## Pyridoxal phosphate homeostasis protein (At1g11930), Arabidopsis thaliana

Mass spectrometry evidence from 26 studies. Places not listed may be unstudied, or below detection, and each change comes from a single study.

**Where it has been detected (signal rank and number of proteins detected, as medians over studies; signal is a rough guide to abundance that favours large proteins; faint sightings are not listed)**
- leaf epidermis	#1000 of 3700 (1 study)
- seedling	#1500 of 5400 (6 studies, 580 to 2100)
- leaf epidermis (Arabidopsis thaliana with Fusarium graminearum)	#1400 of 3600 (1 study)
- seed	#2100 of 7800 (1 study)
- whole plant	#1700 of 4600 (5 studies, 1200 to 3200)
- root	#2100 of 7100 (2 studies, 1700 to 2600)
- leaf	#1400 of 2900 (8 studies, middle half 1200 to 1500)
- shoot	#2200 of 5000 (2 studies)

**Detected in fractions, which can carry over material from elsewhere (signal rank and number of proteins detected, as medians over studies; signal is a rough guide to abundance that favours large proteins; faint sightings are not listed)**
- cell suspension culture, soluble fraction	#1200 of 6000 (1 study)
- seed, monosomes	#1700 of 6300 (1 study)

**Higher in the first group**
- seeds of Arabidopsis thaliana accession Cvi-0; imbibed (48 h) vs after-ripened seeds, monosomal fraction: 2× (n=3)
- seeds of Arabidopsis thaliana accession Cvi-0 vs seeds of Arabidopsis thaliana accession Col-0; Cvi-0 vs Col-0, imbibed seeds, monosomal fraction: 3.8× (n=3)
- seeds of Arabidopsis thaliana accession Cvi-0 vs seeds of Arabidopsis thaliana accession Col-0; Cvi-0 vs Col-0, imbibed seeds, polysomal fraction: 2.5× (n=3)
- whole seedlings of Arabidopsis thaliana Col-0 grown 3 days in the dark; 72 h white light vs 0 h (etiolated): 1.5× (n=3)
- whole seedlings of Arabidopsis thaliana Col-0 grown 3 days in the dark; 96 h white light vs 0 h (etiolated): 1.5× (n=3)
- 3-day-old Arabidopsis thaliana seedlings; bpg2 mutant with heterozygous uS10c deletion vs wild type: 1.9× (n=3)
- Arabidopsis thaliana Col-0 plants; carbon starvation vs control with carbon: 1.6× (n=4)
- Arabidopsis thaliana plants; carbon starvation vs control with carbon, in atg5 knockout: 2× (n=4)
- Arabidopsis thaliana plants; carbon starvation vs control with carbon, in atg7 knockout: 1.8× (n=4)
- Arabidopsis thaliana plants; carbon starvation vs control with carbon, in atg8 nine-gene mutant: 2.1× (n=4)